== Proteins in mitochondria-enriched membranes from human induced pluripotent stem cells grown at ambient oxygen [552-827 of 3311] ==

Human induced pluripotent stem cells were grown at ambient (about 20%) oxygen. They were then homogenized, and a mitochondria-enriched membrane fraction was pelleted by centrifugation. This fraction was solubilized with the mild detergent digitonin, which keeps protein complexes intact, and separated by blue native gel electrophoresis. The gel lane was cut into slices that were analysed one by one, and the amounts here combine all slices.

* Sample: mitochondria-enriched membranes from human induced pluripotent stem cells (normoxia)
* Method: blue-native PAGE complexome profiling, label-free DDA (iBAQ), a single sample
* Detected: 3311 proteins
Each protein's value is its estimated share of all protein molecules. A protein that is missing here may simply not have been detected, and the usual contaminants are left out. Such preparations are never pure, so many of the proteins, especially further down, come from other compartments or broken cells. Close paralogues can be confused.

symbol,name,amount (%)
ACAD9,"Complex I assembly factor ACAD9, mitochondrial",0.032
MRPS22,Small ribosomal subunit protein mS22,0.032
MT-CYB,Cytochrome b,0.032
MRPL14,Large ribosomal subunit protein uL14m,0.032
TMEM126A,Transmembrane protein 126A,0.032
PTRH2,"Peptidyl-tRNA hydrolase 2, mitochondrial",0.032
ALDH4A1,"Delta-1-pyrroline-5-carboxylate dehydrogenase, mitochondrial",0.032
AK3,"GTP:AMP phosphotransferase AK3, mitochondrial",0.032
CCT7,T-complex protein 1 subunit eta,0.032
RPL21,Large ribosomal subunit protein eL21,0.032
FUNDC2,FUN14 domain-containing protein 2,0.032
MRPS34,Small ribosomal subunit protein mS34,0.031
NME3,Nucleoside diphosphate kinase 3,0.031
MCCC2,"Methylcrotonoyl-CoA carboxylase beta chain, mitochondrial",0.031
MRPS33,Small ribosomal subunit protein mS33,0.031
PNKD,Probable thioesterase PNKD,0.031
MRPL44,Large ribosomal subunit protein mL44,0.031
MDH1,"Malate dehydrogenase, cytoplasmic",0.031
SET,Protein SET,0.031
PARK7,Parkinson disease protein 7,0.031
GPM6B,Neuronal membrane glycoprotein M6-b,0.031
KPNB1,Importin subunit beta-1,0.031
HLA-A,"HLA class I histocompatibility antigen, A alpha chain",0.031
MRPL27,Large ribosomal subunit protein bL27m,0.031
RAB8A,Ras-related protein Rab-8A,0.031
MT-CO1,Cytochrome c oxidase subunit 1,0.031
MRPL58,Large ribosomal subunit protein mL62,0.03
MRPL19,Large ribosomal subunit protein bL19m,0.03
TRABD,TraB domain-containing protein,0.03
SRP14,Signal recognition particle 14 kDa protein,0.03
HNRNPL,Heterogeneous nuclear ribonucleoprotein L,0.03
TIMM8B,Mitochondrial import inner membrane translocase subunit Tim8 B,0.03
MRPL49,Large ribosomal subunit protein mL49,0.03
MRPL50,Large ribosomal subunit protein mL50,0.03
MRPS5,Small ribosomal subunit protein uS5m,0.03
CCT3,T-complex protein 1 subunit gamma,0.03
GLUD1/GLUD2,"Glutamate dehydrogenase 1, mitochondrial",0.03
YWHAB,14-3-3 protein beta/alpha,0.03
TMCO1,Calcium load-activated calcium channel,0.03
H3BN98,40S ribosomal protein S15a,0.03
HDHD5,Haloacid dehalogenase-like hydrolase domain-containing 5,0.03
MRPL2,Large ribosomal subunit protein uL2m,0.03
EMC4,ER membrane protein complex subunit 4,0.029
GDI2,Rab GDP dissociation inhibitor beta,0.029
HNRNPU,Heterogeneous nuclear ribonucleoprotein U,0.029
HADH,"Hydroxyacyl-coenzyme A dehydrogenase, mitochondrial",0.029
ACOT9,"Acyl-coenzyme A thioesterase 9, mitochondrial",0.029
GNG10,Guanine nucleotide-binding protein G(I)/G(S)/G(O) subunit gamma-10,0.029
OGDH,2-oxoglutarate dehydrogenase complex component E1,0.029
DNAJC11,DnaJ homolog subfamily C member 11,0.029
TCP1,T-complex protein 1 subunit alpha,0.029
SLC25A4,ADP/ATP translocase 1,0.029
CCT4,T-complex protein 1 subunit delta,0.029
MRPL17,Large ribosomal subunit protein bL17m,0.029
ESYT1,Extended synaptotagmin-1,0.029
CISD2,CDGSH iron-sulfur domain-containing protein 2,0.029
IDH1,Isocitrate dehydrogenase [NADP] cytoplasmic,0.028
M6PR,Cation-dependent mannose-6-phosphate receptor,0.028
MRPS12,Small ribosomal subunit protein uS12m,0.028
DPM1,Dolichol-phosphate mannosyltransferase subunit 1,0.028
GFM1,"Elongation factor G, mitochondrial",0.028
MRPS18A,Large ribosomal subunit protein mL66,0.028
ANXA6,Annexin A6,0.028
NDUFAF3,NADH dehydrogenase [ubiquinone] 1 alpha subcomplex assembly factor 3,0.028
MRPL24,Large ribosomal subunit protein uL24m,0.028
CCDC51,Mitochondrial potassium channel,0.028
MRPL45,Large ribosomal subunit protein mL45,0.028
SIGMAR1,Sigma non-opioid intracellular receptor 1,0.028
DMAC1,Distal membrane-arm assembly complex protein 1,0.028
ABCB7,"Iron-sulfur clusters transporter ABCB7, mitochondrial",0.028
HNRNPA0,Heterogeneous nuclear ribonucleoprotein A0,0.027
SDHD,"Succinate dehydrogenase [ubiquinone] cytochrome b small subunit, mitochondrial",0.027
FLNB,Filamin-B,0.027
MRPL57,Large ribosomal subunit protein mL63,0.027
SPRYD4,SPRY domain-containing protein 4,0.027
FASN,Fatty acid synthase,0.027
DDX39B,Spliceosome RNA helicase DDX39B,0.027
EIF5A/EIF5A2/EIF5AL1,Eukaryotic translation initiation factor 5A-1,0.027
CPT2,"Carnitine O-palmitoyltransferase 2, mitochondrial",0.027
MRPL1,Large ribosomal subunit protein uL1m,0.027
PDHX,"Pyruvate dehydrogenase protein X component, mitochondrial",0.027
SRSF2/SRSF8,Serine/arginine-rich splicing factor 2,0.027
SLC35B2,Adenosine 3'-phospho 5'-phosphosulfate transporter 1,0.027
TPM3,Tropomyosin alpha-3 chain,0.027
DIABLO,Diablo IAP-binding mitochondrial protein,0.026
EMC6,ER membrane protein complex subunit 6,0.026
HNRNPH1,Heterogeneous nuclear ribonucleoprotein H,0.026
SCP2,Sterol carrier protein 2,0.026
OXCT1,"Succinyl-CoA:3-ketoacid coenzyme A transferase 1, mitochondrial",0.026
GALNT7,N-acetylgalactosaminyltransferase 7,0.026
CKMT1A,"Creatine kinase U-type, mitochondrial",0.026
CLTC,Clathrin heavy chain 1,0.026
TMEM70,"Transmembrane protein 70, mitochondrial",0.026
TMX2,Thioredoxin-related transmembrane protein 2,0.026
CCT6A,T-complex protein 1 subunit zeta,0.026
RANBP1,Ran-specific GTPase-activating protein,0.026
SEC62,Translocation protein SEC62,0.026
LSS,Lanosterol synthase,0.026
NUCB1,Nucleobindin-1,0.026
TMEM165,Putative divalent cation/proton antiporter TMEM165,0.026
PSMB6,Proteasome subunit beta type-6,0.026
MRPS9,Small ribosomal subunit protein uS9m,0.026
CD63,CD63 antigen,0.026
SEPTIN7,Septin-7,0.026
TALDO1,Transaldolase,0.025
SLC25A29,Mitochondrial basic amino acids transporter,0.025
NHERF1,Na(+)/H(+) exchange regulatory cofactor NHE-RF1,0.025
SPTLC1,Serine palmitoyltransferase 1,0.025
ACSL3,Fatty acid CoA ligase Acsl3,0.025
BAK1,Bcl-2 homologous antagonist/killer,0.025
PABPC1,Polyadenylate-binding protein 1,0.025
CCT2,T-complex protein 1 subunit beta,0.025
ATP6AP2,Renin receptor,0.025
MAGT1,Dolichyl-diphosphooligosaccharide--protein glycosyltransferase subunit MAGT1,0.025
CLPTM1,Putative lipid scramblase CLPTM1,0.025
UFM1,Ubiquitin-fold modifier 1,0.025
TMEM41B,Transmembrane protein 41B,0.025
MRPL47,Large ribosomal subunit protein uL29m,0.025
TIMM9,Mitochondrial import inner membrane translocase subunit Tim9,0.025
ELMOD2,ELMO domain-containing protein 2,0.024
HNRNPC,Heterogeneous nuclear ribonucleoproteins C1/C2,0.024
PCCB,"Propionyl-CoA carboxylase beta chain, mitochondrial",0.024
P3H1,Prolyl 3-hydroxylase 1,0.024
SMIM20,Small integral membrane protein 20,0.024
HNRNPAB,Heterogeneous nuclear ribonucleoprotein A/B,0.024
PSMB5,Proteasome subunit beta type-5,0.024
SUB1,Activated RNA polymerase II transcriptional coactivator p15,0.024
SEPTIN2,Septin-2,0.024
MRPS30,Large ribosomal subunit protein mL65,0.024
MTHFD1L,formate--tetrahydrofolate ligase,0.024
KPNA2,Importin subunit alpha-1,0.024
OXA1L,Mitochondrial inner membrane protein OXA1L,0.024
MRS2,"Magnesium transporter MRS2 homolog, mitochondrial",0.023
CCDC47,PAT complex subunit CCDC47,0.023
PGD,"6-phosphogluconate dehydrogenase, decarboxylating",0.023
PSMA1,Proteasome subunit alpha type-1,0.023
NDUFAF4,NADH dehydrogenase [ubiquinone] 1 alpha subcomplex assembly factor 4,0.023
VAMP8,Vesicle-associated membrane protein 8,0.023
MRPS7,Small ribosomal subunit protein uS7m,0.023
RER1,Protein RER1,0.023
CTNNB1,Catenin beta-1,0.023
DHODH,"Dihydroorotate dehydrogenase (quinone), mitochondrial",0.023
ACTN1,Alpha-actinin-1,0.023
HSPA4,Heat shock 70 kDa protein 4,0.023
TMEM167A,Protein kish-A,0.023
BZW1,eIF5-mimic protein 2,0.023
ARL8A,ADP-ribosylation factor-like protein 8A,0.023
VAPB,Vesicle-associated membrane protein-associated protein B/C,0.023
MRPS26,Small ribosomal subunit protein mS26,0.023
PA2G4,Proliferation-associated protein 2G4,0.022
MRPL4,Large ribosomal subunit protein uL4m,0.022
ELOVL5,Very long chain fatty acid elongase 5,0.022
ALDH9A1,4-trimethylaminobutyraldehyde dehydrogenase,0.022
RBBP4,Histone-binding protein RBBP4,0.022
SNX3,Sorting nexin-3,0.022
IARS2,"Isoleucine--tRNA ligase, mitochondrial",0.022
G6PC3,Glucose-6-phosphatase 3,0.022
MRPS17,Small ribosomal subunit protein uS17m,0.022
COTL1,Coactosin-like protein,0.022
YIPF5,Protein YIPF5,0.022
SCD,Stearoyl-CoA desaturase,0.022
UBA1,Ubiquitin-like modifier-activating enzyme 1,0.022
MRPL34,Large ribosomal subunit protein bL34m,0.022
MRPL38,Large ribosomal subunit protein mL38,0.022
RAB43,Ras-related protein Rab-43,0.022
ERGIC3,Endoplasmic reticulum-Golgi intermediate compartment protein 3,0.022
SLC25A20,Mitochondrial carnitine/acylcarnitine carrier protein,0.022
FAU,Ubiquitin-like FUBI-ribosomal protein eS30 fusion protein,0.022
GALNT1,Polypeptide N-acetylgalactosaminyltransferase 1,0.022
MRPL30,Large ribosomal subunit protein uL30m,0.022
TSFM,"Elongation factor Ts, mitochondrial",0.022
ACADVL,"Very long-chain specific acyl-CoA dehydrogenase, mitochondrial",0.022
SNRPD2,Small nuclear ribonucleoprotein Sm D2,0.022
PDPR,"Pyruvate dehydrogenase phosphatase regulatory subunit, mitochondrial",0.021
FAM210A,Protein FAM210A,0.021
AKR1B1,Aldo-keto reductase family 1 member B1,0.021
NNT,"NAD(P) transhydrogenase, mitochondrial",0.021
GPX8,Probable glutathione peroxidase 8,0.021
PTCD3,Small ribosomal subunit protein mS39,0.021
SLC16A3,Monocarboxylate transporter 4,0.021
RAP2B,Ras-related protein Rap-2b,0.021
MRPL53,Large ribosomal subunit protein mL53,0.021
HMGA1,High mobility group protein HMG-I/HMG-Y,0.021
HTATIP2,Protein HTATIP2,0.021
SLC7A3,Cationic amino acid transporter 3,0.021
SLC39A14,Metal cation symporter ZIP14,0.021
SMPDL3B,Acid sphingomyelinase-like phosphodiesterase 3b,0.02
ILF2,Interleukin enhancer-binding factor 2,0.02
GHITM,Growth hormone-inducible transmembrane protein,0.02
TMEM43,Transmembrane protein 43,0.02
EMC2,ER membrane protein complex subunit 2,0.02
PTK7,Inactive tyrosine-protein kinase 7,0.02
PSMB3,Proteasome subunit beta type-3,0.02
UBE2L3/UBE2L5,Ubiquitin-conjugating enzyme E2 L3,0.02
NRAS,GTPase NRas,0.02
PSMA4,Proteasome subunit alpha type-4,0.02
VAPA,Vesicle-associated membrane protein-associated protein A,0.02
PSMB2,Proteasome subunit beta type-2,0.02
FAR1,Fatty acyl-CoA reductase 1,0.02
CYP51A1,Lanosterol 14-alpha demethylase,0.02
NDUFS6,"NADH dehydrogenase [ubiquinone] iron-sulfur protein 6, mitochondrial",0.02
PSMA7,Proteasome subunit alpha type-7,0.019
ATP6V0D1,V-type proton ATPase subunit d 1,0.019
RAB5B,Ras-related protein Rab-5B,0.019
CMC2,COX assembly mitochondrial protein 2 homolog,0.019
SYNCRIP,Heterogeneous nuclear ribonucleoprotein Q,0.019
KHSRP,Far upstream element-binding protein 2,0.019
SERBP1,SERPINE1 mRNA-binding protein 1,0.019
TMEM109,Voltage-gated monoatomic cation channel TMEM109,0.019
PPP2R1A,Serine/threonine-protein phosphatase 2A 65 kDa regulatory subunit A alpha isoform,0.019
MRPS31,Small ribosomal subunit protein mS31,0.019
MRPS6,Small ribosomal subunit protein bS6m,0.019
MYH9,Myosin-9,0.019
MESD,LRP chaperone MESD,0.019
TIMM29,Mitochondrial import inner membrane translocase subunit Tim29,0.019
EEF1D,Elongation factor 1-delta,0.019
CLN6,Ceroid-lipofuscinosis neuronal protein 6,0.019
GRSF1,G-rich sequence factor 1,0.019
DDX17,Probable ATP-dependent RNA helicase DDX17,0.019
WDR1,WD repeat-containing protein 1,0.018
HPDL,4-hydroxyphenylpyruvate dioxygenase-like protein,0.018
AGPS,"Alkyldihydroxyacetonephosphate synthase, peroxisomal",0.018
ITGA6,Integrin alpha-6,0.018
SYPL1,Synaptophysin-like protein 1,0.018
MRPL54,Large ribosomal subunit protein mL54,0.018
BNIP3,BCL2/adenovirus E1B 19 kDa protein-interacting protein 3,0.018
PLIN3,Perilipin-3,0.018
MBOAT7,Membrane-bound acylglycerophosphatidylinositol O-acyltransferase MBOAT7,0.018
MYADM,Myeloid-associated differentiation marker,0.018
MAIP1,"m-AAA protease-interacting protein 1, mitochondrial",0.018
LARS2,"Leucine--tRNA ligase, mitochondrial",0.018
LAP3,Cytosol aminopeptidase,0.018
SCAMP2,Secretory carrier-associated membrane protein 2,0.018
RAB3D,Ras-related protein Rab-3D,0.018
FUBP1,Far upstream element-binding protein 1,0.018
CHCHD1,Small ribosomal subunit protein mS37,0.018
RPS15,Small ribosomal subunit protein uS19,0.018
HMOX2,Heme oxygenase 2,0.018
PSMA3,Proteasome subunit alpha type-3,0.018
DPAGT1,UDP-N-acetylglucosamine--dolichyl-phosphate N-acetylglucosaminephosphotransferase,0.018
PSMA6,Proteasome subunit alpha type-6,0.017
MTHFD2,"Bifunctional methylenetetrahydrofolate dehydrogenase/cyclohydrolase, mitochondrial",0.017
TSPAN13,Tetraspanin-13,0.017
FKBP4,Peptidyl-prolyl cis-trans isomerase FKBP4,0.017
PLS3,Plastin-3,0.017
TIMM22,Mitochondrial import inner membrane translocase subunit Tim22,0.017
MRPS28,Small ribosomal subunit protein bS1m,0.017
DHRS4,Dehydrogenase/reductase SDR family member 4,0.017
SUCLG2,"Succinate--CoA ligase [GDP-forming] subunit beta, mitochondrial",0.017
TMED4,Transmembrane emp24 domain-containing protein 4,0.017
SEC23A,Protein transport protein Sec23A,0.017
RAC2,Ras-related C3 botulinum toxin substrate 2,0.017
ATIC,Bifunctional purine biosynthesis protein ATIC,0.017
PEX14,Peroxisomal membrane protein PEX14,0.017
L2HGDH,"L-2-hydroxyglutarate dehydrogenase, mitochondrial",0.017
MYH10,Myosin-10,0.017
GARS1,Glycine--tRNA ligase,0.017
CXADR,Coxsackievirus and adenovirus receptor,0.017
SLC38A2,Sodium-coupled neutral amino acid symporter 2,0.017
RPL38,Large ribosomal subunit protein eL38,0.017
DERL1,Derlin-1,0.017
ADH5,Alcohol dehydrogenase class-3,0.017
APH1A,Gamma-secretase subunit APH-1A,0.017
CTNND1,Catenin delta-1,0.017
FKBP3,Peptidyl-prolyl cis-trans isomerase FKBP3,0.017
PSAT1,Phosphoserine aminotransferase,0.017
TMEM97,Sigma intracellular receptor 2,0.017
CLPP,"ATP-dependent Clp protease proteolytic subunit, mitochondrial",0.017
TIMM21,Mitochondrial import inner membrane translocase subunit Tim21,0.017
ABCB6,ATP-binding cassette sub-family B member 6,0.017
DEFA3/DEFA1,Neutrophil defensin 3,0.017
SSR1,Translocon-associated protein subunit alpha,0.017
SYNGR1,Synaptogyrin-1,0.017
HSPA1B/HSPA1A,Heat shock 70 kDa protein 1B,0.017
PNPT1,"Polyribonucleotide nucleotidyltransferase 1, mitochondrial",0.017
PRKAR2A,cAMP-dependent protein kinase type II-alpha regulatory subunit,0.017